Tns2, Tensin-2 in Mus musculus [Q8CGB6]

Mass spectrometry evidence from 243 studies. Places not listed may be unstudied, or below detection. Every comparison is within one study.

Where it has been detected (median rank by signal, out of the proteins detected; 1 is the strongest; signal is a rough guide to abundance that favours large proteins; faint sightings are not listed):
* glomeruli: rank 63 of 9700 (1 study)
* kidney glomerulus: rank 190 of 8800 (1 study)
* mesangial cells: rank 160 of 3500 (1 study)
* glomerular endothelial cells: rank 260 of 4000 (1 study)
* middle cerebral artery: rank 150 of 1100 (1 study)
* small mesenteric artery: rank 180 of 1100 (1 study)
* liver endothelial cells: rank 400 of 4100 (1 study)
* glomerulus: rank 470 of 4200 (5 studies, 200 to 720)
* liver sinusoidal endothelial cells: rank 610 of 6500 (1 study)
* aortic root: rank 380 of 2400 (1 study)
* thoracic aorta: rank 750 of 7900 (1 study)
* aortic arch: rank 490 of 1900 (2 studies, 460 to 510)
* lung: rank 1100 of 5700 (17 studies, middle half 770 to 1900)
* C2C12 cells: rank 1200 of 6100 (2 studies, 480 to 1900)
* aorta: rank 960 of 3600 (5 studies, 230 to 1100)
* adipose tissue: rank 1300 of 6500 (1 study)
* nucleus pulposus: rank 1100 of 4300 (1 study)
* spleen: rank 1700 of 8100 (7 studies, 1400 to 5900)
* brain endothelial cells: rank 1300 of 4300 (5 studies, 940 to 1900)
* heart left ventricle: rank 1200 of 3500 (6 studies, 950 to 1400)
* cerebral microvessels: rank 970 of 2300 (1 study)
* fibroblasts: rank 1800 of 7900 (1 study)
* astrocytes: rank 1500 of 5500 (1 study)
* forebrain: rank 1500 of 4700 (2 studies, 880 to 2000)
* B16-F10 cells: rank 1900 of 7400 (1 study)
* right atrium: rank 1600 of 5500 (2 studies, 1600 to 1700)
* circle of Willis: rank 1400 of 4000 (1 study)
* subcutaneous adipose tissue: rank 1800 of 6200 (2 studies, 1700 to 1900)
* left atrium: rank 1700 of 5300 (2 studies)
* epididymal white adipose tissue: rank 1600 of 4800 (5 studies, 1100 to 2900)
* superior mesenteric artery: rank 1200 of 2400 (1 study)
* diaphragm: rank 1900 of 6100 (1 study)
* heart: rank 1600 of 4200 (21 studies, middle half 980 to 1900)
* kidney: rank 1900 of 5800 (18 studies, middle half 1600 to 2400)
* E0771 cells: rank 1900 of 6000 (1 study)
* podocytes: rank 1900 of 5500 (2 studies, 130 to 3600)
* gonadal adipose tissue: rank 2000 of 6400 (1 study)
* ML-1 cells: rank 2100 of 7000 (1 study)
* stomach: rank 2300 of 7700 (3 studies, 630 to 5400)
* alveolar type 2 cells: rank 1600 of 3700 (1 study)
* left ventricle: rank 1900 of 4900 (4 studies, 1300 to 2000)
* tendon: rank 1600 of 3600 (1 study)
* visceral adipose tissue: rank 2200 of 6300 (2 studies, 2000 to 2400)
* right ventricle: rank 1900 of 4900 (3 studies, 1900 to 2000)
* lung adenocarcinoma cells: rank 2100 of 5500 (1 study)
* subcutaneous white adipose tissue: rank 2200 of 6100 (3 studies, 2100 to 2700)
* bEnd.3 cells: rank 2100 of 5300 (2 studies, 2000 to 2200)
* lung tumor: rank 2200 of 5500 (1 study)
* brown adipose tissue: rank 2200 of 5300 (6 studies, 1100 to 2500)
* cardiomyocytes: rank 2400 of 5800 (2 studies, 2200 to 2600)
* proximal colon: rank 2500 of 5900 (1 study)
* colon epithelial cells: rank 2800 of 7700 (1 study)
* distal colon: rank 2600 of 6000 (1 study)
* hepatoma cells: rank 3100 of 8600 (1 study)
* liver: rank 2500 of 5500 (53 studies, middle half 2100 to 3000)
* ileum: rank 2700 of 6100 (1 study)
* soleus muscle: rank 2400 of 4900 (4 studies, 1300 to 2700)
* large intestine: rank 3100 of 7300 (1 study)
* kidney tubules: rank 2800 of 6100 (2 studies, 2700 to 2900)
* skeletal muscle: rank 2200 of 3800 (3 studies, 150 to 5200)
* testis: rank 3500 of 8600 (3 studies, 2400 to 5300)
* muscle-tendon junction: rank 2200 of 3400 (1 study)
* skin fibroblasts: rank 3000 of 5400 (1 study)
* embryonic fibroblasts: rank 3400 of 6900 (12 studies, middle half 2300 to 3800)
* colon (Mus musculus with Citrobacter rodentium): rank 2900 of 4700 (1 study)
* gonadal white adipocytes: rank 3800 of 7600 (1 study)
* colon: rank 3900 of 8200 (4 studies, 2500 to 5700)
* cancer-associated fibroblasts: rank 3300 of 5500 (1 study)
* quadriceps muscle: rank 3000 of 4700 (2 studies, 2400 to 3600)
* mIMCD3 cells: rank 3300 of 5400 (1 study)
* pancreatic epithelial cells: rank 3400 of 5400 (1 study)
* NIH-3T3 cells: rank 3700 of 6200 (4 studies, 2200 to 4300)
* Hepa 1-6 cells: rank 4200 of 7800 (1 study)
* hepatocytes: rank 4100 of 7100 (2 studies, 4000 to 4100)
* brain: rank 4200 of 7400 (5 studies, 3100 to 4700)
* MEF cells: rank 3600 of 5100 (1 study)
* cerebral cortex: rank 4100 of 6600 (1 study)
* hippocampus: rank 4300 of 7300 (1 study)
* ovary: rank 4300 of 6900 (2 studies, 3200 to 5300)
* jejunum: rank 4500 of 7600 (2 studies, 3700 to 5200)
* bone marrow: rank 4100 of 6200 (1 study)
* pancreatic islets: rank 4000 of 5900 (3 studies, 3500 to 5900)
* striatum: rank 4900 of 8800 (1 study)
* intestine: rank 4900 of 8000 (1 study)
* MIN6 cells: rank 5000 of 8300 (1 study)
* mammary xenograft tumor (Homo sapiens with Mus musculus): rank 5000 of 8100 (1 study)
* lung fibroblasts: rank 4700 of 7100 (1 study)
* thalamus: rank 5500 of 8800 (1 study)

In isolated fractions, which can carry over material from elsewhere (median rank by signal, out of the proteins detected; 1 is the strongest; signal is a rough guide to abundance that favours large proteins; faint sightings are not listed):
* lung, nuclear extract: rank 460 of 7400 (1 study)
* dermal microvascular endothelial cells, extracellular vesicles: rank 410 of 3300 (1 study)
* lung, integral membranes: rank 610 of 2200 (1 study)
* heart, membranes: rank 950 of 4900 (1 study)
* heart, decellularized extracellular matrix: rank 750 of 2600 (1 study)
* kidney, nuclear extract: rank 1500 of 7200 (1 study)
* liver, nuclear extract: rank 1400 of 6500 (1 study)
* brain microvessels, microvascular fragments: rank 2100 of 9100 (1 study)
* C2C12 cells, cytoplasm: rank 2000 of 6900 (1 study)

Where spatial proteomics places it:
* plasma membrane: liver

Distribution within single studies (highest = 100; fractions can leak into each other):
* podocytes 100, mesangial cells 85, glomerular endothelial cells 45
* kidney 100, liver 73, brain 37
* kidney 100, liver 63, brain 40
* lung 100, spleen 56, gonadal adipose tissue 42, subcutaneous white adipose tissue 42, down to brain 14
* fractions of 4T1 cells: small extracellular vesicles 100, blebbisomes 16, motile vesicles 12, large extracellular vesicles 11, down to 2800 g pellet 5

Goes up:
* activated CD8+ T cells isolated from spleen and lymph nodes of mice; D-alpha-hydroxybutyrate vs control: quantified only in DAHB (n=3)
* NP-40 soluble fraction of left ventricles of 14-17 week old mice; Rbm20 R636Q knock-in vs wild type: 1.4x (n=6)
* kidney of C57BL/6J mice; 4 weeks vs 1 week of age: 2.1x (n=10)
* liver tissue of adult male C57BL/6N mice on a high-fat diet; IMT vs vehicle, both on a high-fat diet: 1.7x (n=3)
* liver of C57BL/6J mice; 4 weeks vs 1 week of age: 1.6x (n=10)
* oocyte-like cells (mini-oocytes) induced in culture from mouse embryonic stem cells vs fully grown oocytes collected from ovaries of mice; 8F mini-oocytes (day 21) vs in vivo fully grown oocytes: 4.2x (n=3)
* spleen of C57BL/6J mice; 4 weeks vs 1 week of age: 2.1x (n=10)
* spleen of C57BL/6J mice; 8 weeks vs 4 weeks of age: 1.6x (n=10)

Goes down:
* aortic arch of 10-week-old mice (formalin-fixed, paraffin-embedded); LmnaG609G/G609G progeria (Mmp13+/+) vs wild type: 1.5x (n=5)
* brain of C57BL/6J mice; 4 weeks vs 1 week of age: 4.6x (n=9)
* C2C12 mouse myoblast cell lysates; Igf2 GGCT motif deletion vs wild type: 1.7x
* decellularized extracellular matrix of colon from mice; DSS colitis day 10 vs healthy: 2.1x (n=5)
* decellularized extracellular matrix of colon from mice; DSS colitis day 38 vs healthy: 2.1x (n=5)
* medium conditioned for 24 h by gonadal white adipose tissue adipocytes from high-fat-diet-fed mice; medium from Atg7 knockout adipocytes vs medium from wild type adipocytes, both on high-fat diet: 2x (n=4)
* left ventricular heart tissue of mice with cardiomyocyte-selective Rhot1/2 deletion or controls; cardiomyocyte Rhot1/2 knockout vs control, at 4 weeks of age: 1.5x (n=6)
* hypothalamus of male diet-induced obese C57BL/6J mice; GLP-1RA/tesaglitazar conjugate vs vehicle: 1.6x (n=5)
* intestinal epithelial cells isolated from the colon of mice; wild-type Citrobacter rodentium infection vs uninfected: 1.5x (n=2)
* mitochondria isolated from liver of adult C3H/HeJ mice; DEN-induced tumor vs saline-treated liver: 1.7x (n=8)
* mitochondria isolated from liver of adult C3H/HeJ mice; DEN-induced tumor vs nontumor tissue of DEN-treated mice: 2.4x (n=9)
* liver of male C57BL/6 mice; CCl4 vs olive oil control: 1.3x (n=3)
* lung tissue of mice; bleomycin-induced fibrosis at day 28 vs healthy day 0: 1.8x (n=4)
* lung tissue of mice; bleomycin vs saline, in Vcan heterozygous mice: 4.4x (n=3)
* lung of adult C57BL/6J mice; bleomycin (21 days) vs PBS, in wild type: 1.4x (n=3)
* mouse MBEC4 brain microvascular endothelial cells; low arginine vs normal arginine medium, both with DMSO: 2.1x (n=3)
* mouse MBEC4 brain microvascular endothelial cells; low arginine vs normal arginine medium, both with GCN2iB: 2.1x (n=3)
* mouse NIH-3T3 fibroblasts; valinomycin vs vehicle: 2.4x (n=3)
* mouse NIH/3T3 fibroblasts; cycloheximide vs control: 1.7x (n=4)
* cultured NG2-positive pericytes from mouse skin; siRNA knockdown vs negative control siRNA: 2.8x (n=3)
* visceral white adipose tissue of adult male C57BL/6 mice; high-fat diet vs control diet: 1.8x (n=6)

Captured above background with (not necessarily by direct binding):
* ChIP pull-downs of crosslinked chromatin from mouse liver; TRF2 ChIP vs IgG ChIP: 2.1x (n=4)
* chromatin immunoprecipitates from formaldehyde-crosslinked liver of C57BL/6N mice; BMAL1 pull-down vs IgG control, ZT7: 2.9x (n=4)
* chromatin immunoprecipitates from formaldehyde-crosslinked liver of C57BL/6N mice; CLOCK pull-down vs IgG control, ZT7: 2.5x (n=4)
* chromatin immunoprecipitates from formaldehyde-crosslinked liver of C57BL/6N mice; PROX1 pull-down vs IgG control: quantified only in PROX1 (n=4)

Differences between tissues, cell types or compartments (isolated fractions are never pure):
* extracellular vesicles from mouse 4T1 breast cancer cells; MoVes vs small EVs: 6.6x lower (n=3)
* Mus musculus; isolated brain endothelial cells vs full brain tissue: 220x higher (n=4)
* Mus musculus; kidney vs brain: 2.7x higher (n=2)
* Mus musculus; kidney vs brain: 2.4x higher (n=2)
* Mus musculus; liver vs brain: 2x higher (n=2)
* Mus musculus; liver vs brain: 1.6x higher (n=2)
* Mus musculus nuclear extract; lung vs liver, ZT7: 2.8x higher (n=3)
* Mus musculus nuclear extract; lung vs liver, ZT10: 5.2x higher (n=3)
* Mus musculus; mesangial cells vs endothelial cells: 1.8x higher (n=5)
* Mus musculus; podocytes vs endothelial cells: 2x higher (n=5)
* soleus muscle of mice, dissected into parts; tendon vs central muscle: 3.1x higher (n=4)

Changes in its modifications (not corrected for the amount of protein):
* S1000 phosphorylation (Q8CGB6): 3T3-L1 adipocytes differentiated in culture from fibroblasts; insulin stimulation vs no insulin, both untreated: 3.5x higher (n=4)
* S1000 phosphorylation (Q8CGB6): mouse 3T3-L1 adipocytes differentiated in culture; insulin (100 nM, 10 min) vs no insulin, in dexamethasone-treated cells: quantified only in dex insulin (n=4)
* S1000 phosphorylation (Q8CGB6): mouse 3T3-L1 adipocytes differentiated in culture; antimycin A vs untreated, both insulin-stimulated: 2.7x lower (n=4)
* S1000 phosphorylation (Q8CGB6): ULK1/ULK2 double knockout mouse embryonic fibroblasts; human ULK1 re-expression vs vector control, both starved in HBSS: 1.7x lower (n=5)
* S1000 phosphorylation (Q8CGB6): mouse NMuMG mammary epithelial cells stably expressing the indicated construct; Fgfr2 lacking exon 18 overexpression vs GFP: quantified only in Fgfr2-dE18 (n=4)
* S1000 phosphorylation (Q8CGB6): mouse NMuMG mammary epithelial cells stably expressing the indicated construct; Fgfr2 lacking exon 18 vs full-length Fgfr2: 1.7x higher (n=4)
* S1003 phosphorylation (Q8CGB6): 3T3-L1 adipocytes differentiated in culture from fibroblasts; BCNU and auranofin (2 h) vs untreated, both stimulated with insulin: 1.7x higher (n=4)
* S1003 phosphorylation (Q8CGB6): 3T3-L1 adipocytes differentiated in culture from fibroblasts; insulin stimulation vs no insulin, both untreated: 3.6x higher (n=4)
* S1003 phosphorylation (Q8CGB6): mouse 3T3-L1 adipocytes differentiated in culture; insulin (100 nM, 10 min) vs no insulin, in control cells: 3.7x higher (n=6)
* S1003 phosphorylation (Q8CGB6): mouse 3T3-L1 adipocytes differentiated in culture; insulin (100 nM, 10 min) vs no insulin, in dexamethasone-treated cells: 5.3x higher (n=4)
* S1003 phosphorylation (Q8CGB6): mouse 3T3-L1 adipocytes differentiated in culture; insulin (100 nM, 10 min) vs no insulin, in TNF-treated cells: 3.7x higher (n=4)
* S1003 phosphorylation (Q8CGB6): mouse 3T3-L1 adipocytes differentiated in culture; insulin (100 nM, 10 min) vs no insulin, in MPQ-treated cells: 3.7x higher (n=4); this study has 3 more such comparisons
* S1003 phosphorylation (Q8CGB6): mouse NIH3T3 cell clones stably expressing human Erk1; BVD-523 vs no inhibitor, wild-type Erk1, day 3: 7.5x lower (n=3)
* S1003 phosphorylation (Q8CGB6): mouse NIH3T3 cell clones stably expressing human Erk1; BVD-523 vs no inhibitor, Erk1 R84S, day 3: 2.2x lower (n=3)
* S1003 phosphorylation (Q8CGB6): mouse NMuMG mammary epithelial cells stably expressing the indicated construct; Fgfr2 lacking exon 18 overexpression vs GFP: 1.8x higher (n=4)
* S102 phosphorylation (Q8CGB6): mouse 3T3-L1 adipocytes differentiated in culture; chronic insulin vs untreated, both insulin-stimulated: 2.5x lower (n=4)
* S102 phosphorylation (Q8CGB6): mouse 3T3-L1 adipocytes differentiated in culture; dexamethasone vs untreated, both insulin-stimulated: 1.7x higher (n=4)
* S1087 phosphorylation (Q8CGB6): mouse 3T3-L1 adipocytes differentiated in culture; chronic insulin vs untreated, both insulin-stimulated: 2.3x lower (n=4)
* S1087 phosphorylation (Q8CGB6): ULK1/ULK2 double knockout mouse embryonic fibroblasts; human ULK1 re-expression vs vector control, both starved in HBSS: 1.8x lower (n=5)
* S1087 phosphorylation (Q8CGB6): hearts of 15-week-old male FVB mice; ErbB2 knock-in with ERRα knockout vs wild type: 1.8x higher (n=5)
* S1087 phosphorylation (Q8CGB6): liver of adult male fasted mice with inducible hepatocyte-specific Lkb1 deletion or Cre-negative Lkb1 flox littermate controls; hepatocyte Lkb1 knockout vs wild type, fasted: quantified only in WT fasted (n=4)
* S1087 phosphorylation (Q8CGB6): mouse NIH3T3 cell clones stably expressing human Erk1; day 3 vs day 1 after plating, Erk1 R84H: 2x higher (n=3)
* S120 phosphorylation (Q8CGB6): 3T3-L1 adipocytes differentiated in culture from fibroblasts; insulin stimulation vs no insulin, both untreated: 1.7x higher (n=4)
* S120 phosphorylation (Q8CGB6): mouse 3T3-L1 adipocytes differentiated in culture; insulin (100 nM, 10 min) vs no insulin, in MPQ-treated cells: 2.1x higher (n=4)
* S120 phosphorylation (Q8CGB6): mouse NIH3T3 cell clones stably expressing human Erk1; BVD-523 vs no inhibitor, wild-type Erk1, day 3: 2.2x lower (n=3)
* S120 phosphorylation (Q8CGB6): mouse NIH3T3 cell clones stably expressing human Erk1; BVD-523 vs no inhibitor, Erk1 R84S, day 3: 3.6x lower (n=3)
* S33 phosphorylation (Q8CGB6): isolated pancreatic islets of mice; norepinephrine (30 min) vs untreated: 1.5x higher (n=3)
* S455 phosphorylation (Q8CGB6): mouse 3T3-L1 adipocytes differentiated in culture; chronic insulin vs untreated, both insulin-stimulated: 3.6x lower (n=4)
* S455 phosphorylation (Q8CGB6): liver of mice; long-acting glucagon analogue vs vehicle, chow diet: 1.5x higher (n=4)
* S455 phosphorylation (Q8CGB6): quiescent primary lung fibroblasts from mice, grown to confluence in culture; 450 mOsm/l medium vs 350 mOsm/l control, both at 37 °C: 1.7x higher (n=2)
* S455 phosphorylation (Q8CGB6): mouse NIH3T3 cell clones stably expressing human Erk1; day 3 vs day 1 after plating, Erk1 R84H: 3.6x higher (n=3)
* S466 phosphorylation (Q8CGB6): mouse NIH3T3 cell clones stably expressing human Erk1; day 3 vs day 1 after plating, Erk1 R84H: 3.4x higher (n=3)
* S481 phosphorylation (Q8CGB6): mouse 3T3-L1 adipocytes differentiated in culture; chronic insulin vs untreated, both insulin-stimulated: 1.9x lower (n=4)
* S648 phosphorylation (Q8CGB6): mouse 3T3-L1 adipocytes differentiated in culture; chronic insulin vs untreated, both insulin-stimulated: 1.8x lower (n=4)
* S648 phosphorylation (Q8CGB6): ULK1/ULK2 double knockout mouse embryonic fibroblasts; HBSS starvation (1 h) vs fed DMEM, in ULK1-re-expressing cells: 1.6x higher (n=5)
* S648 phosphorylation (Q8CGB6): mouse NIH3T3 cell clones stably expressing human Erk1; BVD-523 vs no inhibitor, Erk1 R84S, day 3: 5.7x lower (n=3)
* S820 phosphorylation (Q8CGB6): mouse 3T3-L1 adipocytes differentiated in culture; chronic insulin vs untreated, both insulin-stimulated: 3.8x lower (n=4)
* S820 phosphorylation (Q8CGB6): isolated pancreatic islets of mice; norepinephrine (30 min) vs untreated: 1.6x lower (n=3)
* S825 phosphorylation (Q8CGB6): ULK1/ULK2 double knockout mouse embryonic fibroblasts; HBSS starvation (1 h) vs fed DMEM, in ULK1-re-expressing cells: 1.8x higher (n=5)
* S825 phosphorylation (Q8CGB6): left ventricle tissue of adult mice; enalapril and metoprolol vs saline, in sham-operated mice: 2.3x higher (n=6)
* S825 phosphorylation (Q8CGB6): quiescent primary lung fibroblasts from mice, grown to confluence in culture; 450 mOsm/l medium vs 350 mOsm/l control, both at 37 °C: 2.1x higher (n=2)
* S830 phosphorylation (Q8CGB6): hearts of 15-week-old male FVB mice; ErbB2 knock-in with ERRα knockout vs wild type: quantified only in KI:KO (n=5)
* S832 phosphorylation (Q8CGB6): mouse 3T3-L1 adipocytes differentiated in culture; chronic insulin vs untreated, both insulin-stimulated: 2.3x lower (n=4)
* S832 phosphorylation (Q8CGB6): liver of mice; long-acting glucagon analogue vs vehicle, chow diet: 1.6x higher (n=4)
* S835 phosphorylation (Q8CGB6): 3T3-L1 adipocytes differentiated in culture from fibroblasts; insulin stimulation vs no insulin, both untreated: 2.4x higher (n=4)
* S835 phosphorylation (Q8CGB6): mouse 3T3-L1 adipocytes differentiated in culture; insulin (100 nM, 10 min) vs no insulin, in control cells: 2.1x higher (n=6)
* S835 phosphorylation (Q8CGB6): mouse 3T3-L1 adipocytes differentiated in culture; insulin (100 nM, 10 min) vs no insulin, in TNF-treated cells: 2x higher (n=4)
* S835 phosphorylation (Q8CGB6): mouse 3T3-L1 adipocytes differentiated in culture; insulin (100 nM, 10 min) vs no insulin, in MPQ-treated cells: 1.7x higher (n=4)
* S835 phosphorylation (Q8CGB6): mouse 3T3-L1 adipocytes differentiated in culture; insulin (100 nM, 10 min) vs no insulin, in antimycin A-treated cells: 1.7x higher (n=4); this study has 3 more such comparisons
* S835 phosphorylation (Q8CGB6): mouse NIH3T3 cell clones stably expressing human Erk1; BVD-523 vs no inhibitor, Erk1 R84S, day 3: 6.6x lower (n=3)
* S915 phosphorylation (Q8CGB6): mouse 3T3-L1 adipocytes differentiated in culture; chronic insulin vs untreated, both insulin-stimulated: 2.1x lower (n=4)
* S931 phosphorylation (Q8CGB6): mouse 3T3-L1 adipocytes differentiated in culture; chronic insulin vs untreated, both insulin-stimulated: 1.9x lower (n=4)
* S941 phosphorylation (Q8CGB6): mouse 3T3-L1 adipocytes differentiated in culture; chronic insulin vs untreated, both insulin-stimulated: 2.4x lower (n=4)
* S941 phosphorylation (Q8CGB6): mouse NIH3T3 cell clones stably expressing human Erk1; day 3 vs day 1 after plating, Erk1 R84H: 2.3x higher (n=3)
* S991 phosphorylation (Q8CGB6): hippocampus of adult male C57BL/6N mice; pilocarpine-induced status epilepticus vs mock treatment, both 4 h after, diazepam given to both: 1.4x higher (n=4)
* T1007 phosphorylation (Q8CGB6): mouse 3T3-L1 adipocytes differentiated in culture; insulin (100 nM, 10 min) vs no insulin, in control cells: 5.3x lower (n=6)
* T1007 phosphorylation (Q8CGB6): mouse 3T3-L1 adipocytes differentiated in culture; insulin (100 nM, 10 min) vs no insulin, in dexamethasone-treated cells: 2.6x higher (n=4)
* T1007 phosphorylation (Q8CGB6): mouse 3T3-L1 adipocytes differentiated in culture; dexamethasone vs untreated, both insulin-stimulated: 9.8x higher (n=4)
* T1007 phosphorylation (Q8CGB6): mouse 3T3-L1 adipocytes differentiated in culture; antimycin A vs untreated, both unstimulated: 2.2x lower (n=4)
* T1008 phosphorylation (Q8CGB6): mouse 3T3-L1 adipocytes differentiated in culture; insulin (100 nM, 10 min) vs no insulin, in control cells: 5.3x lower (n=6)
* T1008 phosphorylation (Q8CGB6): mouse 3T3-L1 adipocytes differentiated in culture; antimycin A vs untreated, both unstimulated: 2.2x lower (n=4)
* T103 phosphorylation (Q8CGB6): mouse 3T3-L1 adipocytes differentiated in culture; dexamethasone vs untreated, both insulin-stimulated: 2.1x higher (n=4)
* Y456 phosphorylation (Q8CGB6): mouse 3T3-L1 adipocytes differentiated in culture; chronic insulin vs untreated, both insulin-stimulated: 4x lower (n=4)
* Y483 phosphorylation (Q8CGB6): mouse 3T3-L1 adipocytes differentiated in culture; insulin (100 nM, 10 min) vs no insulin, in dexamethasone-treated cells: 1.7x higher (n=4)
* Y483 phosphorylation (Q8CGB6): mouse 3T3-L1 adipocytes differentiated in culture; insulin (100 nM, 10 min) vs no insulin, in MPQ-treated cells: 1.5x higher (n=4)
* Y483 phosphorylation (Q8CGB6): mouse 3T3-L1 adipocytes differentiated in culture; insulin (100 nM, 10 min) vs no insulin, in antimycin A-treated cells: 1.9x higher (n=4)
* Y483 phosphorylation (Q8CGB6): mouse 3T3-L1 adipocytes differentiated in culture; chronic insulin vs untreated, both insulin-stimulated: 1.7x lower (n=4); this study has 4 more such comparisons
* Y483 phosphorylation (Q8CGB6): liver of mice; partial hepatectomy vs control: 2x lower (n=7)
* Y483 phosphorylation (Q8CGB6): quiescent primary lung fibroblasts from mice, grown to confluence in culture; 450 mOsm/l medium vs 350 mOsm/l control, both at 37 °C: 1.6x higher (n=2)
* Y483 phosphorylation (Q8CGB6): mouse NIH3T3 cell clones stably expressing human Erk1; BVD-523 vs no inhibitor, Erk1 R84S, day 3: 2.9x lower (n=3)
* Y483 phosphotyrosine (Q8CGB6): mouse NMuMG mammary epithelial cells stably expressing the indicated construct; Fgfr2 lacking exon 18 vs full-length Fgfr2: 2.7x lower (n=3)
* Y626 phosphotyrosine (Q8CGB6): mouse NMuMG mammary epithelial cells stably expressing the indicated construct; Fgfr2 lacking exon 18 vs full-length Fgfr2: 2.1x higher (n=3)
* Y705 phosphotyrosine (Q8CGB6): mouse NMuMG mammary epithelial cells stably expressing the indicated construct; Fgfr2 lacking exon 18 vs full-length Fgfr2: 5.4x lower (n=3)
* Y770 phosphotyrosine (Q8CGB6): mouse NMuMG mammary epithelial cells stably expressing the indicated construct; Fgfr2 lacking exon 18 vs full-length Fgfr2: 2.3x lower (n=3)
* Y838 phosphorylation (Q8CGB6): mouse 3T3-L1 adipocytes differentiated in culture; chronic insulin vs untreated, both insulin-stimulated: 3.5x lower (n=4)
* Y846 phosphotyrosine (Q8CGB6): mouse NMuMG mammary epithelial cells stably expressing the indicated construct; Fgfr2 lacking exon 18 vs full-length Fgfr2: 1.8x lower (n=3)